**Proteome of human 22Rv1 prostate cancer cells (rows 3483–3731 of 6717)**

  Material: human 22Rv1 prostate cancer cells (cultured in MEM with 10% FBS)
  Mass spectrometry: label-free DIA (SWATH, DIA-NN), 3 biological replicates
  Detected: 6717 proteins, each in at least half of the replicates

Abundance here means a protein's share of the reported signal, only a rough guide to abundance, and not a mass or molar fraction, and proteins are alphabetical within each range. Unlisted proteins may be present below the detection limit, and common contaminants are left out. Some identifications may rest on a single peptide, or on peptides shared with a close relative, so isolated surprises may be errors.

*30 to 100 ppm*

  ALG2
  AP3B2
  APH1A
  APTX
  ARIH1
  ATXN3
  BICD2
  BRAF
  BUD13
  CAMK2G
  CHCHD6
  CHEK2
  CMSS1
  CRTAP
  CWC25
  DDB2
  DDX24
  DDX3Y
  DERPC
  DNAJC1
  DPH1
  DSG2
  EDC3
  EIF1AD
  EIF4E2
  ENDOG
  EPB41L2
  ESF1
  FADS1
  FAM111B
  FAM184A
  FANCD2
  FITM2
  FOCAD
  FSCN1
  FXN
  GCFC2
  GDAP2
  GEMIN2
  GLA
  GOLGA5
  GOLM1
  HDDC3
  HIKESHI
  HSCB
  HSPA2
  IMPACT
  INPPL1
  INTS9
  KIAA2013
  KIF11
  KYAT1
  LGALS3BP
  LRSAM1
  LRWD1
  LYAR
  MAPRE3
  MBD3
  MCOLN3
  MDN1
  MED27
  MEX3C
  MGST3
  MORC2
  MORF4L1
  MRPL34
  MTA1
  MTFP1
  MTMR1
  NCBP2AS2
  NELFE
  NKRF
  NME6
  NOL10
  NOP10
  NOP14
  NUDCD3
  OARD1
  OPA3
  ORC2
  OSGEPL1
  OTULIN
  P3H1
  PACSIN3
  PATL1
  PAWR
  PEX5
  PFKP
  PHKG2
  PI4KB
  PKN1
  PLEKHA5
  PLEKHF1
  PMF1
  POGZ
  POLA2
  POLB
  PPIG
  PPIL3
  PPP2R1B
  PRKAR2B
  PTCD1
  PXN
  QPCTL
  RACGAP1
  RAD18
  RBM15
  RBM27
  REEP4
  REPIN1
  RHOG
  RPS19BP1
  RRS1
  SERF2
  SFSWAP
  SGF29
  SLC4A1AP
  SOS1
  SPAST
  STK38L
  STX17
  SURF6
  SYT4
  TAPBP
  TBC1D17
  TBC1D4
  TIMM22
  TLK2
  TMUB1
  TNFRSF18
  TOR1AIP2
  TRPC4/TRPC5
  TYMS
  UBQLN2
  UCKL1
  UPF2
  USP4
  WASHC3
  WDR37
  YAE1
  ZC3HC1
  ZNG1A

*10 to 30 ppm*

  ABAT
  ABRAXAS2
  ACSF2
  ACTR10
  AHCTF1
  ALG3
  APBB2
  AR
  ARHGAP35
  ARHGEF11
  ARID1A
  BAD
  BANF1
  BET1
  BLOC1S3
  BMI1/PCGF2
  CAPG
  CBLN2
  CCNT1
  CDC27
  CHCHD4
  CIAO2A
  COMMD3
  CUSTOS
  DDX49
  DHRS13
  DIMT1
  EGFR
  EGLN1
  FRG1
  GAK
  GATC
  GLMN
  GNPDA2
  GRK2
  GRPEL2
  HDAC6
  HEATR5B
  HSP90AB2P
  IMP3
  ITGB4
  ITPR3
  KDM3B
  LAMA5
  LHPP
  LIMCH1
  LLPH
  LRRC57
  LSM14B
  LSM5
  MEST
  MFF
  MINDY4
  MYO5A
  NAA30
  NCKIPSD
  NCOA5
  NDRG2
  NFYB
  NOL6
  NOP9
  NUP62
  OSBPL9
  PARS2
  PAXBP1
  PCM1
  PHF8
  PI4KA
  PIGX
  PRSS21
  PWP1
  RAB32
  RABGGTB
  RANBP6
  RCOR3
  RIOK1
  RIPK1
  RNF13
  RPL37
  RPS6KA3
  SAMD1
  SCLY
  SCRN1
  SCRN2
  SEL1L
  SH3GLB2
  SLC52A2
  SMARCA2
  STIM1
  TAP2
  TCF25
  THEM4
  THOC6
  TK1
  TK2
  TNS4
  TOLLIP
  TPX2
  TRAPPC11
  TTC4
  TVP23B
  USP24
  VPS16
  WDR13
  ZC3H14
  ZNF622
  ZYX